# Proteins in undepleted EDTA plasma from non-pregnant pigs (rows 1–170 of 1023)

EDTA plasma from non-pregnant pigs was digested without depleting abundant proteins and analysed by data-independent acquisition mass spectrometry. Undepleted plasma is dominated by a few dozen liver-secreted carrier, coagulation and complement proteins and by immunoglobulins, which limits how deep into low-abundance tissue-leakage proteins the measurement reaches. These animals served as the non-pregnant reference in a comparison with pregnant sows.

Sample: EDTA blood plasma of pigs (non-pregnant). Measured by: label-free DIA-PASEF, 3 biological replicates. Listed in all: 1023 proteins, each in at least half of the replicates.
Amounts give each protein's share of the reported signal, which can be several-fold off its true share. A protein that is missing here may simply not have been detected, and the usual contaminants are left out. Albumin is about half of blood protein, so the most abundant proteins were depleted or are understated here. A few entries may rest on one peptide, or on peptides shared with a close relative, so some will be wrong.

{"gene name": "ALB", "name": "Albumin", "abundance (%)": 4}
{"gene name": "APOA1", "name": "Apolipoprotein A-I", "abundance (%)": 3.5}
{"gene name": "A2M", "name": "Alpha-2-macroglobulin", "abundance (%)": 3.3}
{"gene name": "HP", "name": "Haptoglobin", "abundance (%)": 3.1}
{"gene name": "IGHM", "name": "Immunoglobulin heavy constant mu", "abundance (%)": 3}
{"gene name": "TF", "name": "Serotransferrin", "abundance (%)": 3}
{"gene name": "PZP", "name": "Pregnancy zone protein", "abundance (%)": 2.9}
{"gene name": "C3", "name": "Complement C3", "abundance (%)": 2.9}
{"gene name": "CP", "name": "Ceruloplasmin", "abundance (%)": 2.7}
{"gene name": "IGHG1", "name": "IgG heavy chian constant region", "abundance (%)": 2.5}
{"gene name": "APOC3", "name": "Apolipoprotein C-III", "abundance (%)": 2.4}
{"gene name": "FGG", "name": "Fibrinogen gamma chain", "abundance (%)": 2}
{"gene name": "HPX", "name": "Hemopexin", "abundance (%)": 1.9}
{"gene name": "ORM1", "name": "Orosomucoid 1", "abundance (%)": 1.9}
{"gene name": "TTR", "name": "Transthyretin", "abundance (%)": 1.8}
{"gene name": "HBB", "name": "Hemoglobin subunit beta", "abundance (%)": 1.6}
{"gene name": "HRG", "name": "Histidine-rich glycoprotein", "abundance (%)": 1.6}
{"gene name": "VTN", "name": "Vitronectin", "abundance (%)": 1.5}
{"gene name": "P01846", "name": "Ig lambda chain C region", "abundance (%)": 1.5}
{"gene name": "ITIH2", "name": "Inter-alpha-trypsin inhibitor heavy chain H2", "abundance (%)": 1.4}
{"gene name": "GC", "name": "Vitamin D-binding protein", "abundance (%)": 1.3}
{"gene name": "CLU", "name": "Clusterin", "abundance (%)": 1.3}
{"gene name": "SERPINA1", "name": "Alpha-1-antitrypsin", "abundance (%)": 1.3}
{"gene name": "CFH", "name": "Complement factor H", "abundance (%)": 1.2}
{"gene name": "CD5L", "name": "CD5 molecule like", "abundance (%)": 1.2}
{"gene name": "ITIH4", "name": "Inter-alpha-trypsin inhibitor heavy chain H4", "abundance (%)": 1.2}
{"gene name": "GSN", "name": "Gelsolin", "abundance (%)": 1.2}
{"gene name": "INHCA", "name": "Inhibitor of carbonic anhydrase", "abundance (%)": 1.1}
{"gene name": "FGA", "name": "Fibrinogen alpha chain", "abundance (%)": 1.1}
{"gene name": "PLG", "name": "Plasminogen", "abundance (%)": 1.1}
{"gene name": "APOH", "name": "Beta-2-glycoprotein 1", "abundance (%)": 1.1}
{"gene name": "AHSG", "name": "Alpha-2-HS-glycoprotein", "abundance (%)": 1.1}
{"gene name": "SERPINF2", "name": "Serpin family F member 2", "abundance (%)": 1}
{"gene name": "C4A", "name": "C4a anaphylatoxin", "abundance (%)": 1}
{"gene name": "HBA", "name": "Hemoglobin subunit alpha", "abundance (%)": 1}
{"gene name": "APOF", "name": "Apolipoprotein F-like", "abundance (%)": 1}
{"gene name": "SERPINC1", "name": "Antithrombin-III", "abundance (%)": 0.93}
{"gene name": "P04246", "name": "Hemoglobin subunit theta", "abundance (%)": 0.88}
{"gene name": "GPX3", "name": "glutathione peroxidase", "abundance (%)": 0.86}
{"gene name": "ITIH1", "name": "Inter-alpha-trypsin inhibitor heavy chain H1", "abundance (%)": 0.83}
{"gene name": "FN1", "name": "Fibronectin", "abundance (%)": 0.82}
{"gene name": "SERPING1", "name": "Serpin domain-containing protein", "abundance (%)": 0.81}
{"gene name": "SERPIND1", "name": "Serpin family D member 1", "abundance (%)": 0.79}
{"gene name": "JCHAIN", "name": "Joining chain of multimeric IgA and IgM", "abundance (%)": 0.72}
{"gene name": "KNG1", "name": "Kininogen 1", "abundance (%)": 0.65}
{"gene name": "AGT", "name": "Angiotensinogen", "abundance (%)": 0.6}
{"gene name": "AFM", "name": "Afamin", "abundance (%)": 0.59}
{"gene name": "PON1", "name": "Paraoxonase", "abundance (%)": 0.54}
{"gene name": "APOB", "name": "Apolipoprotein B", "abundance (%)": 0.52}
{"gene name": "ACTB", "name": "Actin, cytoplasmic 1", "abundance (%)": 0.52}
{"gene name": "F2", "name": "Prothrombin", "abundance (%)": 0.5}
{"gene name": "APOA2", "name": "Apolipoprotein A-II", "abundance (%)": 0.5}
{"gene name": "FETUB", "name": "Fetuin B", "abundance (%)": 0.47}
{"gene name": "APOA4", "name": "Apolipoprotein A-IV", "abundance (%)": 0.47}
{"gene name": "AOC2", "name": "Amine oxidase", "abundance (%)": 0.44}
{"gene name": "C9", "name": "Complement component C9", "abundance (%)": 0.42}
{"gene name": "C8G", "name": "Complement C8 gamma chain", "abundance (%)": 0.42}
{"gene name": "PROC", "name": "Vitamin K-dependent protein C", "abundance (%)": 0.41}
{"gene name": "C8B", "name": "Complement component C8 beta chain", "abundance (%)": 0.37}
{"gene name": "C8A", "name": "MACPF domain-containing protein", "abundance (%)": 0.36}
{"gene name": "IGHG3", "name": "IgG heavy chian constant region", "abundance (%)": 0.36}
{"gene name": "ADIPOQ", "name": "C1q domain-containing protein", "abundance (%)": 0.35}
{"gene name": "KLKB1", "name": "Kallikrein B1", "abundance (%)": 0.34}
{"gene name": "CPB2", "name": "Carboxypeptidase B2", "abundance (%)": 0.32}
{"gene name": "APOD", "name": "Apolipoprotein D", "abundance (%)": 0.31}
{"gene name": "PROS1", "name": "Vitamin K-dependent protein S", "abundance (%)": 0.31}
{"gene name": "ITIH3", "name": "Inter-alpha-trypsin inhibitor heavy chain H3", "abundance (%)": 0.29}
{"gene name": "C7", "name": "Complement component C7", "abundance (%)": 0.29}
{"gene name": "SERPINF1", "name": "Serpin family F member 1", "abundance (%)": 0.28}
{"gene name": "LRG1", "name": "Leucine rich alpha-2-glycoprotein 1", "abundance (%)": 0.27}
{"gene name": "AMBP", "name": "Protein AMBP", "abundance (%)": 0.27}
{"gene name": "RBP4", "name": "Retinol-binding protein 4", "abundance (%)": 0.26}
{"gene name": "APOC2", "name": "Apolipoprotein C-II", "abundance (%)": 0.25}
{"gene name": "F9", "name": "Coagulation factor IX", "abundance (%)": 0.25}
{"gene name": "F12", "name": "Coagulation factor XII", "abundance (%)": 0.25}
{"gene name": "CLEC3B", "name": "C-type lectin domain family 3 member B", "abundance (%)": 0.24}
{"gene name": "CPN2", "name": "Carboxypeptidase N subunit 2", "abundance (%)": 0.24}
{"gene name": "APOM", "name": "Apolipoprotein M", "abundance (%)": 0.24}
{"gene name": "APCS", "name": "Serum amyloid P-component", "abundance (%)": 0.24}
{"gene name": "VTI1B", "name": "Vesicle transport through interaction with t-SNAREs 1B", "abundance (%)": 0.23}
{"gene name": "CFI", "name": "Complement factor I", "abundance (%)": 0.23}
{"gene name": "HOOK2", "name": "Hook microtubule tethering protein 2", "abundance (%)": 0.22}
{"gene name": "C2", "name": "Complement C2", "abundance (%)": 0.22}
{"gene name": "C1QC", "name": "Complement C1q C chain", "abundance (%)": 0.21}
{"gene name": "BTD", "name": "Biotinidase", "abundance (%)": 0.21}
{"gene name": "APOR", "name": "Apolipoprotein R", "abundance (%)": 0.21}
{"gene name": "FCN2", "name": "Ficolin-2", "abundance (%)": 0.21}
{"gene name": "C1S", "name": "Complement C1s subcomponent", "abundance (%)": 0.2}
{"gene name": "IGFALS", "name": "Insulin like growth factor binding protein acid labile subunit", "abundance (%)": 0.18}
{"gene name": "C6", "name": "Complement component C6", "abundance (%)": 0.18}
{"gene name": "C4BPB", "name": "Complement component 4 binding protein beta", "abundance (%)": 0.18}
{"gene name": "AZGP1", "name": "Alpha-2-glycoprotein 1, zinc-binding", "abundance (%)": 0.17}
{"gene name": "C1R", "name": "complement subcomponent C1r", "abundance (%)": 0.17}
{"gene name": "OSMR", "name": "Oncostatin M receptor", "abundance (%)": 0.17}
{"gene name": "F5", "name": "Coagulation factor V", "abundance (%)": 0.17}
{"gene name": "F10", "name": "Coagulation factor X", "abundance (%)": 0.17}
{"gene name": "GPLD1", "name": "Phosphatidylinositol-glycan-specific phospholipase D", "abundance (%)": 0.16}
{"gene name": "HGFAC", "name": "HGF activator", "abundance (%)": 0.16}
{"gene name": "SERPINA5", "name": "Plasma serine protease inhibitor preproprotein", "abundance (%)": 0.16}
{"gene name": "SERPINA7", "name": "Thyroxine-binding globulin", "abundance (%)": 0.16}
{"gene name": "Serpina6", "name": "Corticosteroid-binding globulin", "abundance (%)": 0.16}
{"gene name": "C1QB", "name": "Complement C1q B chain", "abundance (%)": 0.15}
{"gene name": "QSOX1", "name": "Sulfhydryl oxidase", "abundance (%)": 0.15}
{"gene name": "LUM", "name": "Lumican", "abundance (%)": 0.15}
{"gene name": "HGD", "name": "Homogentisate 1,2-dioxygenase", "abundance (%)": 0.13}
{"gene name": "LAMB2", "name": "Laminin subunit beta-2", "abundance (%)": 0.13}
{"gene name": "PGLYRP2", "name": "N-acetylmuramoyl-L-alanine amidase", "abundance (%)": 0.13}
{"gene name": "F11", "name": "Coagulation factor XI", "abundance (%)": 0.12}
{"gene name": "FGB", "name": "Fibrinogen beta chain", "abundance (%)": 0.12}
{"gene name": "C5", "name": "Complement C5a anaphylatoxin", "abundance (%)": 0.12}
{"gene name": "PLTP", "name": "Phospholipid transfer protein", "abundance (%)": 0.096}
{"gene name": "FBLN1", "name": "Fibulin-1", "abundance (%)": 0.093}
{"gene name": "CD14", "name": "Monocyte differentiation antigen CD14", "abundance (%)": 0.09}
{"gene name": "TPM4", "name": "Tropomyosin alpha-4 chain", "abundance (%)": 0.088}
{"gene name": "LTF", "name": "Lactotransferrin", "abundance (%)": 0.083}
{"gene name": "C1QA", "name": "Complement C1q subcomponent subunit A", "abundance (%)": 0.077}
{"gene name": "IMP4", "name": "IMP U3 small nucleolar ribonucleoprotein 4", "abundance (%)": 0.073}
{"gene name": "CPN1", "name": "Carboxypeptidase N subunit 1", "abundance (%)": 0.073}
{"gene name": "B2M", "name": "Beta-2-microglobulin", "abundance (%)": 0.071}
{"gene name": "PFN1", "name": "Profilin", "abundance (%)": 0.071}
{"gene name": "ECM1", "name": "Extracellular matrix protein 1", "abundance (%)": 0.069}
{"gene name": "YWHAZ", "name": "14-3-3 protein zeta/delta", "abundance (%)": 0.069}
{"gene name": "MYL2", "name": "Myosin regulatory light chain 2, ventricular/cardiac muscle isoform", "abundance (%)": 0.067}
{"gene name": "APOC4", "name": "Apolipoprotein C-IV", "abundance (%)": 0.067}
{"gene name": "F13A1", "name": "Coagulation factor XIII A chain", "abundance (%)": 0.065}
{"gene name": "VWF", "name": "von Willebrand factor", "abundance (%)": 0.063}
{"gene name": "HABP2", "name": "Hyaluronan binding protein 2", "abundance (%)": 0.062}
{"gene name": "FAM76B", "name": "Protein FAM76B", "abundance (%)": 0.062}
{"gene name": "THBS1", "name": "Thrombospondin-1", "abundance (%)": 0.06}
{"gene name": "CUTA", "name": "CutA divalent cation tolerance homolog", "abundance (%)": 0.059}
{"gene name": "EXTL2", "name": "Exostosin like glycosyltransferase 2", "abundance (%)": 0.059}
{"gene name": "TOR1B", "name": "Torsin", "abundance (%)": 0.058}
{"gene name": "VCL", "name": "Vinculin", "abundance (%)": 0.058}
{"gene name": "F13B", "name": "Coagulation factor XIII B chain", "abundance (%)": 0.052}
{"gene name": "IL1RAP", "name": "Interleukin 1 receptor accessory protein", "abundance (%)": 0.051}
{"gene name": "APMAP", "name": "Adipocyte plasma membrane-associated protein", "abundance (%)": 0.051}
{"gene name": "MBL1", "name": "Mannose-binding protein A", "abundance (%)": 0.05}
{"gene name": "PEPD", "name": "Peptidase D", "abundance (%)": 0.05}
{"gene name": "IGFBP3", "name": "Insulin-like growth factor-binding protein 3", "abundance (%)": 0.049}
{"gene name": "FGL1", "name": "Fibrinogen-like protein 1", "abundance (%)": 0.047}
{"gene name": "ALDOA", "name": "Fructose-bisphosphate aldolase", "abundance (%)": 0.045}
{"gene name": "SAA2", "name": "Serum amyloid A-2 protein", "abundance (%)": 0.044}
{"gene name": "TMSB4", "name": "Thymosin beta-4", "abundance (%)": 0.043}
{"gene name": "LCAT", "name": "Phosphatidylcholine-sterol acyltransferase", "abundance (%)": 0.042}
{"gene name": "CKM", "name": "Creatine kinase M-type", "abundance (%)": 0.042}
{"gene name": "MASP1", "name": "MBL associated serine protease 1", "abundance (%)": 0.041}
{"gene name": "THBS4", "name": "Thrombospondin 4", "abundance (%)": 0.041}
{"gene name": "SPP2", "name": "Secreted phosphoprotein 24", "abundance (%)": 0.04}
{"gene name": "LBP", "name": "Lipopolysaccharide-binding protein", "abundance (%)": 0.04}
{"gene name": "TCEA1", "name": "Transcription elongation factor", "abundance (%)": 0.04}
{"gene name": "GAPDH", "name": "Glyceraldehyde-3-phosphate dehydrogenase", "abundance (%)": 0.039}
{"gene name": "SAA4", "name": "Serum amyloid A-4 protein", "abundance (%)": 0.039}
{"gene name": "TLN1", "name": "Talin 1", "abundance (%)": 0.038}
{"gene name": "LDHB", "name": "L-lactate dehydrogenase B chain", "abundance (%)": 0.038}
{"gene name": "P62802", "name": "Histone H4", "abundance (%)": 0.036}
{"gene name": "CRP", "name": "C-reactive protein", "abundance (%)": 0.036}
{"gene name": "CFD", "name": "Complement factor D", "abundance (%)": 0.036}
{"gene name": "PCSK9", "name": "Proprotein convertase subtilisin/kexin type 9", "abundance (%)": 0.036}
{"gene name": "LGALS3BP", "name": "Galectin-3-binding protein", "abundance (%)": 0.035}
{"gene name": "RAP1B", "name": "small monomeric GTPase", "abundance (%)": 0.035}
{"gene name": "FLNA", "name": "Filamin A", "abundance (%)": 0.035}
{"gene name": "PKM", "name": "Multifunctional fusion protein", "abundance (%)": 0.035}
{"gene name": "PRG4", "name": "Proteoglycan 4", "abundance (%)": 0.035}
{"gene name": "MYOC", "name": "Myocilin", "abundance (%)": 0.034}
{"gene name": "TGFBI", "name": "Transforming growth factor-beta-induced protein ig-h3", "abundance (%)": 0.033}
{"gene name": "SMPDL3B", "name": "Sphingomyelin phosphodiesterase acid like 3B", "abundance (%)": 0.032}
{"gene name": "ENO1", "name": "Alpha-enolase", "abundance (%)": 0.032}
{"gene name": "LGMN", "name": "Legumain", "abundance (%)": 0.031}
{"gene name": "MYL6", "name": "Myosin light polypeptide 6", "abundance (%)": 0.031}
{"gene name": "GOLM1", "name": "Golgi membrane protein 1", "abundance (%)": 0.03}

The top of the list is classic plasma: albumin, apolipoprotein A-I, alpha-2-macroglobulin, haptoglobin, transferrin, complement C3, fibrinogen chains and immunoglobulin heavy and light chains. Pregnancy zone protein ranks high even without pregnancy; it belongs to the same protease-inhibitor family as alpha-2-macroglobulin and circulates outside pregnancy as well. Hemoglobin chains near the top point to some red cell content or haemolysis in the samples.